# Chlorocebus sabaeus TTC9C (Tetratricopeptide repeat domain 9C)

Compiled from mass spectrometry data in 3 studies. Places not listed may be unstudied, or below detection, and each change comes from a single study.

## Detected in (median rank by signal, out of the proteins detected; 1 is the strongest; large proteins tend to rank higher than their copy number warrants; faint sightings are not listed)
• Vero E6 cells: #2300 of 5100 (2 studies, 1200 to 3400)
• Vero E6 cells (Chlorocebus sabaeus with Severe acute respiratory syndrome coronavirus 2): #2300 of 5200 (2 studies, 1400 to 3200)
• COS-7 cells: #4700 of 7900 (1 study)